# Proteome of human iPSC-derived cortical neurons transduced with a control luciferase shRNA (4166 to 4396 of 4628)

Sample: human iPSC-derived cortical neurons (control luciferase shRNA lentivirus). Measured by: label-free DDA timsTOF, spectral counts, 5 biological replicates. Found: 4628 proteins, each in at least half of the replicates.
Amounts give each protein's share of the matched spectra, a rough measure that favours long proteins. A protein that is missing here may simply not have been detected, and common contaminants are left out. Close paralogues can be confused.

| gene | protein id | description | amount (ppm) | found in |
| --- | --- | --- | --- | --- |
| FBXL2 | Q9UKC9 | F-box/LRR-repeat protein 2 | 17 | 5/5 |
| GRWD1 | Q9BQ67 | Glutamate-rich WD repeat-containing protein 1 | 17 | 4/5 |
| AKT2 | P31751 | RAC-beta serine/threonine-protein kinase | 17 | 5/5 |
| RBM4B | Q9BQ04 | RNA-binding protein 4B | 17 | 5/5 |
| SMYD5 | Q6GMV2 | Protein-lysine N-trimethyltransferase SMYD5 | 17 | 5/5 |
| PLCG2 | P16885 | 1-phosphatidylinositol 4,5-bisphosphate phosphodiesterase gamma-2 | 17 | 5/5 |
| TARS2 | Q9BW92 | Threonine--tRNA ligase, mitochondrial | 17 | 5/5 |
| KDM3B | Q7LBC6 | Lysine-specific demethylase 3B | 17 | 5/5 |
| EBNA1BP2 | Q99848 | Probable rRNA-processing protein EBP2 | 17 | 5/5 |
| DHRS1 | Q96LJ7 | Dehydrogenase/reductase SDR family member 1 | 17 | 5/5 |
| AKAP10 | O43572 | A-kinase anchor protein 10, mitochondrial | 17 | 5/5 |
| NHP2 | Q9NX24 | H/ACA ribonucleoprotein complex subunit 2 | 17 | 4/5 |
| TAMM41 | Q96BW9 | Phosphatidate cytidylyltransferase, mitochondrial | 17 | 5/5 |
| TBRG4 | Q969Z0 | FAST kinase domain-containing protein 4 | 17 | 5/5 |
| ZC3H7A | Q8IWR0 | Zinc finger CCCH domain-containing protein 7A | 17 | 5/5 |
| NELFCD | Q8IXH7 | Negative elongation factor C/D | 17 | 5/5 |
| CHPF2 | Q9P2E5 | Chondroitin sulfate glucuronyltransferase | 17 | 5/5 |
| SUN1 | O94901 | SUN domain-containing protein 1 | 17 | 5/5 |
| USP8 | P40818 | Ubiquitin carboxyl-terminal hydrolase 8 | 17 | 5/5 |
| NOLC1 | Q14978 | Nucleolar and coiled-body phosphoprotein 1 | 17 | 5/5 |
| ARR3 | P36575 | Arrestin-C | 17 | 4/5 |
| HSPA14 | Q0VDF9 | Heat shock 70 kDa protein 14 | 17 | 5/5 |
| UBE2I | P63279 | SUMO-conjugating enzyme UBC9 | 17 | 5/5 |
| CA14 | Q9ULX7 | Carbonic anhydrase 14 | 17 | 5/5 |
| GAREM1 | Q9H706 | GRB2-associated and regulator of MAPK protein 1 | 17 | 4/5 |
| TRIP4 | Q15650 | Activating signal cointegrator 1 | 17 | 4/5 |
| LEPROTL1 | O95214 | Leptin receptor overlapping transcript-like 1 | 17 | 5/5 |
| ATP6V1F | Q16864 | V-type proton ATPase subunit F | 17 | 5/5 |
| TST | Q16762 | Thiosulfate sulfurtransferase | 17 | 5/5 |
| SMAP | O00193 | Small acidic protein | 17 | 5/5 |
| MTX2 | O75431 | Metaxin-2 | 17 | 4/5 |
| DKK3 | Q9UBP4 | Dickkopf-related protein 3 | 17 | 5/5 |
| ADCY2 | Q08462 | Adenylate cyclase type 2 | 17 | 5/5 |
| USP9Y | O00507 | Ubiquitin carboxyl-terminal hydrolase 9Y | 17 | 4/5 |
| FAM184B | Q9ULE4 | Protein FAM184B | 17 | 4/5 |
| TIMMDC1 | Q9NPL8 | Complex I assembly factor TIMMDC1, mitochondrial | 17 | 4/5 |
| FBXL16 | Q8N461 | F-box/LRR-repeat protein 16 | 17 | 4/5 |
| FLNB | O75369 | Filamin-B | 17 | 4/5 |
| SNAP29 | O95721 | Synaptosomal-associated protein 29 | 17 | 4/5 |
| HACD2 | Q6Y1H2 | Very-long-chain (3R)-3-hydroxyacyl-CoA dehydratase 2 | 17 | 3/5 |
| CWF19L1 | Q69YN2 | CWF19-like protein 1 | 17 | 4/5 |
| ASIC1 | P78348 | Acid-sensing ion channel 1 | 17 | 5/5 |
| DDI2 | Q5TDH0 | Protein DDI1 homolog 2 | 17 | 5/5 |
| UBXN1 | Q04323 | UBX domain-containing protein 1 | 17 | 5/5 |
| NME4 | O00746 | Nucleoside diphosphate kinase, mitochondrial | 17 | 5/5 |
| MRTO4 | Q9UKD2 | mRNA turnover protein 4 homolog | 17 | 5/5 |
| MAK16 | Q9BXY0 | Protein MAK16 homolog | 17 | 5/5 |
| SREK1 | Q8WXA9 | Splicing regulatory glutamine/lysine-rich protein 1 | 17 | 5/5 |
| FBXO7 | Q9Y3I1 | F-box only protein 7 | 17 | 5/5 |
| STAT5B | P51692 | Signal transducer and activator of transcription 5B | 17 | 3/5 |
| EBP | Q15125 | 3-beta-hydroxysteroid-Delta(8),Delta(7)-isomerase | 17 | 3/5 |
| BRINP3 | Q76B58 | BMP/retinoic acid-inducible neural-specific protein 3 | 17 | 3/5 |
| FKBP10 | Q96AY3 | Peptidyl-prolyl cis-trans isomerase FKBP10 | 17 | 4/5 |
| METTL5 | Q9NRN9 | rRNA N(6)-adenosine-methyltransferase METTL5 | 17 | 4/5 |
| SVIL | O95425 | Supervillin | 17 | 4/5 |
| FRYL | O94915 | Protein furry homolog-like | 17 | 4/5 |
| BOLA2 | Q9H3K6 | BolA-like protein 2 | 17 | 4/5 |
| TMEM259 | Q4ZIN3 | Membralin | 17 | 4/5 |
| GMEB2 | Q9UKD1 | Glucocorticoid modulatory element-binding protein 2 | 17 | 4/5 |
| IPO4 | Q8TEX9 | Importin-4 | 17 | 4/5 |
| EPN2 | O95208 | Epsin-2 | 17 | 4/5 |
| STS | P08842 | Steryl-sulfatase | 17 | 4/5 |
| NDUFAF5 | Q5TEU4 | Arginine-hydroxylase NDUFAF5, mitochondrial | 17 | 3/5 |
| GAMT | Q14353 | Guanidinoacetate N-methyltransferase | 17 | 3/5 |
| FZD3 | Q9NPG1 | Frizzled-3 | 17 | 3/5 |
| APAF1 | O14727 | Apoptotic protease-activating factor 1 | 17 | 3/5 |
| DNAJB5 | O75953 | DnaJ homolog subfamily B member 5 | 14 | 3/5 |
| CCNK | O75909 | Cyclin-K | 14 | 3/5 |
| NDUFA4 | O00483 | Cytochrome c oxidase subunit NDUFA4 | 14 | 4/5 |
| NADSYN1 | Q6IA69 | Glutamine-dependent NAD(+) synthetase | 14 | 4/5 |
| PIPSL | A2A3N6 | Putative PIP5K1A and PSMD4-like protein | 14 | 5/5 |
| CD59 | P13987 | CD59 glycoprotein | 14 | 5/5 |
| FBXL20 | Q96IG2 | F-box/LRR-repeat protein 20 | 14 | 5/5 |
| EMC4 | Q5J8M3 | ER membrane protein complex subunit 4 | 14 | 5/5 |
| PPP1R16A | Q96I34 | Protein phosphatase 1 regulatory subunit 16A | 14 | 4/5 |
| CRELD1 | Q96HD1 | Protein disulfide isomerase CRELD1 | 14 | 5/5 |
| GM2A | P17900 | Ganglioside GM2 activator | 14 | 5/5 |
| DNAJB12 | Q9NXW2 | DnaJ homolog subfamily B member 12 | 14 | 5/5 |
| DYNLT3 | P51808 | Dynein light chain Tctex-type 3 | 14 | 4/5 |
| LMCD1 | Q9NZU5 | LIM and cysteine-rich domains protein 1 | 14 | 4/5 |
| WLS | Q5T9L3 | Protein wntless homolog | 14 | 4/5 |
| PXYLP1 | Q8TE99 | 2-phosphoxylose phosphatase 1 | 14 | 5/5 |
| NOCT | Q9UK39 | Nocturnin | 14 | 5/5 |
| NUDT11 | Q96G61 | Diphosphoinositol polyphosphate phosphohydrolase 3-beta | 14 | 5/5 |
| MRM3 | Q9HC36 | rRNA methyltransferase 3, mitochondrial | 14 | 4/5 |
| PHF14 | O94880 | PHD finger protein 14 | 14 | 5/5 |
| RRP12 | Q5JTH9 | RRP12-like protein | 14 | 5/5 |
| XRCC4 | Q13426 | DNA repair protein XRCC4 | 14 | 5/5 |
| AAGAB | Q6PD74 | Alpha- and gamma-adaptin-binding protein p34 | 14 | 5/5 |
| ALG10 | Q5BKT4 | Dol-P-Glc:Glc(2)Man(9)GlcNAc(2)-PP-Dol alpha-1,2-glucosyltransferase | 14 | 5/5 |
| SDF2L1 | Q9HCN8 | Stromal cell-derived factor 2-like protein 1 | 14 | 5/5 |
| TRMT5 | Q32P41 | tRNA (guanine(37)-N(1))-methyltransferase | 14 | 5/5 |
| IKBIP | Q70UQ0 | Inhibitor of nuclear factor kappa-B kinase-interacting protein | 14 | 5/5 |
| NMNAT1 | Q9HAN9 | Nicotinamide/nicotinic acid mononucleotide adenylyltransferase 1 | 14 | 5/5 |
| RYBP | Q8N488 | RING1 and YY1-binding protein | 14 | 5/5 |
| GTF3C3 | Q9Y5Q9 | General transcription factor 3C polypeptide 3 | 14 | 5/5 |
| GRIK2 | Q13002 | Glutamate receptor ionotropic, kainate 2 | 14 | 5/5 |
| USP35 | Q9P2H5 | Ubiquitin carboxyl-terminal hydrolase 35 | 14 | 3/5 |
| TXNRD2 | Q9NNW7 | Thioredoxin reductase 2, mitochondrial | 14 | 3/5 |
| MRPS23 | Q9Y3D9 | Small ribosomal subunit protein mS23 | 14 | 3/5 |
| PPP6R2 | O75170 | Serine/threonine-protein phosphatase 6 regulatory subunit 2 | 14 | 3/5 |
| RIOX1 | Q9H6W3 | Ribosomal oxygenase 1 | 14 | 4/5 |
| CREBBP | Q92793 | CREB-binding protein | 14 | 4/5 |
| LPP | Q93052 | Lipoma-preferred partner | 14 | 5/5 |
| UNC13C | Q8NB66 | Protein unc-13 homolog C | 14 | 4/5 |
| VRK1 | Q99986 | Serine/threonine-protein kinase VRK1 | 14 | 5/5 |
| P4HTM | Q9NXG6 | Transmembrane prolyl 4-hydroxylase | 14 | 5/5 |
| TSC22D2 | O75157 | TSC22 domain family protein 2 | 14 | 5/5 |
| COPS8 | Q99627 | COP9 signalosome complex subunit 8 | 14 | 4/5 |
| CHMP1A | Q9HD42 | Charged multivesicular body protein 1a | 14 | 5/5 |
| CRNKL1 | Q9BZJ0 | Crooked neck-like protein 1 | 14 | 5/5 |
| CCDC85A | Q96PX6 | Coiled-coil domain-containing protein 85A | 14 | 5/5 |
| QRSL1 | Q9H0R6 | Glutamyl-tRNA(Gln) amidotransferase subunit A, mitochondrial | 14 | 4/5 |
| FAXC | Q5TGI0 | Failed axon connections homolog | 14 | 5/5 |
| GTPBP6 | O43824 | Putative GTP-binding protein 6 | 14 | 5/5 |
| DDX25 | Q9UHL0 | ATP-dependent RNA helicase DDX25 | 14 | 5/5 |
| COMMD1 | Q8N668 | COMM domain-containing protein 1 | 14 | 5/5 |
| PMM2 | O15305 | Phosphomannomutase 2 | 14 | 5/5 |
| EXOG | Q9Y2C4 | Nuclease EXOG, mitochondrial | 14 | 5/5 |
| MYO16 | Q9Y6X6 | Unconventional myosin-XVI | 14 | 5/5 |
| CDH7 | Q9ULB5 | Cadherin-7 | 14 | 4/5 |
| EED | O75530 | Polycomb protein EED | 14 | 5/5 |
| AMDHD2 | Q9Y303 | N-acetylglucosamine-6-phosphate deacetylase | 14 | 5/5 |
| CD82 | P27701 | CD82 antigen | 14 | 4/5 |
| SH2D3C | Q8N5H7 | SH2 domain-containing protein 3C | 14 | 4/5 |
| PTPRG | P23470 | Receptor-type tyrosine-protein phosphatase gamma | 14 | 5/5 |
| NUDCD2 | Q8WVJ2 | NudC domain-containing protein 2 | 14 | 5/5 |
| NANP | Q8TBE9 | N-acylneuraminate-9-phosphatase | 14 | 4/5 |
| SMAD4 | Q13485 | Mothers against decapentaplegic homolog 4 | 14 | 5/5 |
| MYO9A | B2RTY4 | Unconventional myosin-IXa | 14 | 4/5 |
| POLR2E | P19388 | DNA-directed RNA polymerases I, II, and III subunit RPABC1 | 14 | 5/5 |
| LYRM4 | Q9HD34 | LYR motif-containing protein 4 | 14 | 5/5 |
| HGSNAT | Q68CP4 | Heparan-alpha-glucosaminide N-acetyltransferase | 14 | 4/5 |
| WDR12 | Q9GZL7 | Ribosome biogenesis protein WDR12 | 14 | 5/5 |
| HSP90AB4P | Q58FF6 | Putative heat shock protein HSP 90-beta 4 | 14 | 5/5 |
| PPIE | Q9UNP9 | Peptidyl-prolyl cis-trans isomerase E | 14 | 4/5 |
| MAP3K3 | Q99759 | Mitogen-activated protein kinase kinase kinase 3 | 14 | 5/5 |
| SCUBE1 | Q8IWY4 | Signal peptide, CUB and EGF-like domain-containing protein 1 | 14 | 5/5 |
| C3orf33 | Q6P1S2 | Protein C3orf33 | 14 | 4/5 |
| PLEKHO1 | Q53GL0 | Pleckstrin homology domain-containing family O member 1 | 14 | 5/5 |
| RBM45 | Q8IUH3 | RNA-binding protein 45 | 14 | 5/5 |
| SLC25A27 | O95847 | Mitochondrial uncoupling protein 4 | 14 | 5/5 |
| ZFHX4 | Q86UP3 | Zinc finger homeobox protein 4 | 14 | 4/5 |
| ZNF618 | Q5T7W0 | Zinc finger protein 618 | 14 | 5/5 |
| NIPBL | Q6KC79 | Nipped-B-like protein | 14 | 5/5 |
| NDUFAF7 | Q7L592 | Protein arginine methyltransferase NDUFAF7, mitochondrial | 14 | 4/5 |
| TMTC3 | Q6ZXV5 | Protein O-mannosyl-transferase TMTC3 | 14 | 4/5 |
| C8orf82 | Q6P1X6 | UPF0598 protein C8orf82 | 14 | 4/5 |
| DCTN5 | Q9BTE1 | Dynactin subunit 5 | 14 | 4/5 |
| PSMF1 | Q92530 | Proteasome inhibitor PI31 subunit | 14 | 5/5 |
| FRG1 | Q14331 | Protein FRG1 | 14 | 5/5 |
| ZNF346 | Q9UL40 | Zinc finger protein 346 | 14 | 4/5 |
| SLCO3A1 | Q9UIG8 | Solute carrier organic anion transporter family member 3A1 | 14 | 5/5 |
| TPP1 | O14773 | Tripeptidyl-peptidase 1 | 14 | 5/5 |
| RALBP1 | Q15311 | RalA-binding protein 1 | 14 | 5/5 |
| TRAPPC2L | Q9UL33 | Trafficking protein particle complex subunit 2-like protein | 14 | 5/5 |
| KRTCAP2 | Q8N6L1 | Dolichyl-diphosphooligosaccharide--protein glycosyltransferase subunit KCP2 | 14 | 5/5 |
| TOMM22 | Q9NS69 | Mitochondrial import receptor subunit TOM22 homolog | 14 | 5/5 |
| DCHS1 | Q96JQ0 | Protocadherin-16 | 14 | 5/5 |
| ACHE | P22303 | Acetylcholinesterase | 14 | 5/5 |
| SFXN5 | Q8TD22 | Sideroflexin-5 | 14 | 4/5 |
| TOMM40L | Q969M1 | Mitochondrial import receptor subunit TOM40B | 14 | 4/5 |
| AMT | P48728 | Aminomethyltransferase, mitochondrial | 14 | 4/5 |
| IRF2BPL | Q9H1B7 | Probable E3 ubiquitin-protein ligase IRF2BPL | 14 | 3/5 |
| ZRANB2 | O95218 | Zinc finger Ran-binding domain-containing protein 2 | 14 | 3/5 |
| CFAP410 | O43822 | Cilia- and flagella-associated protein 410 | 14 | 3/5 |
| CRYM | Q14894 | Ketimine reductase mu-crystallin | 14 | 3/5 |
| TADA3 | O75528 | Transcriptional adapter 3 | 14 | 3/5 |
| IPO13 | O94829 | Importin-13 | 14 | 3/5 |
| ARHGAP32 | A7KAX9 | Rho GTPase-activating protein 32 | 14 | 3/5 |
| TRAPPC4 | Q9Y296 | Trafficking protein particle complex subunit 4 | 14 | 3/5 |
| JAKMIP2 | Q96AA8 | Janus kinase and microtubule-interacting protein 2 | 14 | 3/5 |
| HYCC2 | Q8IXS8 | Hyccin 2 | 14 | 3/5 |
| SLC25A14 | O95258 | Brain mitochondrial carrier protein 1 | 14 | 5/5 |
| ZNF512B | Q96KM6 | Zinc finger protein 512B | 14 | 4/5 |
| DCTN6 | O00399 | Dynactin subunit 6 | 14 | 5/5 |
| STK38L | Q9Y2H1 | Serine/threonine-protein kinase 38-like | 14 | 5/5 |
| VPS26C | O14972 | Vacuolar protein sorting-associated protein 26C | 14 | 4/5 |
| MRPS26 | Q9BYN8 | Small ribosomal subunit protein mS26 | 14 | 5/5 |
| MTCL2 | O94964 | Microtubule cross-linking factor 2 | 14 | 4/5 |
| ELAC1 | Q9H777 | Zinc phosphodiesterase ELAC protein 1 | 14 | 5/5 |
| ADGRB1 | O14514 | Adhesion G protein-coupled receptor B1 | 14 | 5/5 |
| DECR2 | Q9NUI1 | Peroxisomal 2,4-dienoyl-CoA reductase [(3E)-enoyl-CoA-producing] | 14 | 5/5 |
| FLAD1 | Q8NFF5 | FAD synthase | 14 | 5/5 |
| KLHL25 | Q9H0H3 | Kelch-like protein 25 | 14 | 5/5 |
| NAA40 | Q86UY6 | N-alpha-acetyltransferase 40 | 14 | 5/5 |
| LSM6 | P62312 | U6 snRNA-associated Sm-like protein LSm6 | 14 | 5/5 |
| NUDT2 | P50583 | Bis(5'-nucleosyl)-tetraphosphatase [asymmetrical] | 14 | 4/5 |
| OGFOD2 | Q6N063 | 2-oxoglutarate and iron-dependent oxygenase domain-containing protein 2 | 14 | 4/5 |
| CNKSR2 | Q8WXI2 | Connector enhancer of kinase suppressor of ras 2 | 14 | 4/5 |
| SFXN4 | Q6P4A7 | Sideroflexin-4 | 14 | 4/5 |
| PFDN5 | Q99471 | Prefoldin subunit 5 | 14 | 5/5 |
| TRAPPC1 | Q9Y5R8 | Trafficking protein particle complex subunit 1 | 14 | 5/5 |
| PTGR3 | Q8N4Q0 | Prostaglandin reductase 3 | 14 | 5/5 |
| SHISA4 | Q96DD7 | Protein shisa-4 | 14 | 5/5 |
| RNF25 | Q96BH1 | E3 ubiquitin-protein ligase RNF25 | 14 | 5/5 |
| SCAMP2 | O15127 | Secretory carrier-associated membrane protein 2 | 14 | 4/5 |
| DNAAF10 | Q96MX6 | Dynein axonemal assembly factor 10 | 14 | 4/5 |
| SMN1 | Q16637 | Survival motor neuron protein | 14 | 5/5 |
| OCIAD2 | Q56VL3 | OCIA domain-containing protein 2 | 14 | 4/5 |
| TRIM25 | Q14258 | E3 ubiquitin/ISG15 ligase TRIM25 | 14 | 4/5 |
| RPL39P5 | Q59GN2 | Putative ribosomal protein eL39-like 5 | 14 | 5/5 |
| FOXG1 | P55316 | Forkhead box protein G1 | 14 | 5/5 |
| NKAP | Q8N5F7 | NF-kappa-B-activating protein | 14 | 5/5 |
| VMA12 | Q8N511 | Vacuolar ATPase assembly protein VMA12 | 14 | 5/5 |
| KGD4 | P82909 | Alpha-ketoglutarate dehydrogenase component 4 | 14 | 4/5 |
| NTPCR | Q9BSD7 | Cancer-related nucleoside-triphosphatase | 14 | 5/5 |
| TMEM151A | Q8N4L1 | Transmembrane protein 151A | 14 | 5/5 |
| ITGA5 | P08648 | Integrin alpha-5 | 14 | 5/5 |
| ZFTRAF1 | P0DTL6 | Zinc finger TRAF-type-containing protein 1 | 14 | 5/5 |
| PIR | O00625 | Pirin | 14 | 5/5 |
| LAMTOR1 | Q6IAA8 | Ragulator complex protein LAMTOR1 | 14 | 5/5 |
| PRKAA1 | Q13131 | 5'-AMP-activated protein kinase catalytic subunit alpha-1 | 14 | 3/5 |
| G6PC3 | Q9BUM1 | Glucose-6-phosphatase 3 | 14 | 3/5 |
| EP400 | Q96L91 | E1A-binding protein p400 | 14 | 3/5 |
| MYH14 | Q7Z406 | Myosin-14 | 14 | 3/5 |
| GALM | Q96C23 | Galactose mutarotase | 14 | 3/5 |
| DACT3 | Q96B18 | Dapper homolog 3 | 14 | 3/5 |
| AGO1 | Q9UL18 | Protein argonaute-1 | 13 | 3/5 |
| CC2D1B | Q5T0F9 | Coiled-coil and C2 domain-containing protein 1B | 13 | 3/5 |
| ECEL1 | O95672 | Endothelin-converting enzyme-like 1 | 13 | 3/5 |
| RTN4IP1 | Q8WWV3 | NAD(P)H oxidoreductase RTN4IP1, mitochondrial | 13 | 3/5 |
| MINDY1 | Q8N5J2 | Ubiquitin carboxyl-terminal hydrolase MINDY-1 | 13 | 3/5 |
| ADO | Q96SZ5 | 2-aminoethanethiol dioxygenase | 13 | 3/5 |
| CABLES2 | Q9BTV7 | CDK5 and ABL1 enzyme substrate 2 | 13 | 3/5 |
| NUP188 | Q5SRE5 | Nucleoporin NUP188 | 13 | 3/5 |
| DBR1 | Q9UK59 | Lariat debranching enzyme | 13 | 4/5 |
| MAPK8IP1 | Q9UQF2 | C-Jun-amino-terminal kinase-interacting protein 1 | 13 | 4/5 |
| PLS3 | P13797 | Plastin-3 | 13 | 4/5 |
| USP31 | Q70CQ4 | Ubiquitin carboxyl-terminal hydrolase 31 | 13 | 4/5 |
| EHMT1 | Q9H9B1 | Histone-lysine N-methyltransferase EHMT1 | 13 | 4/5 |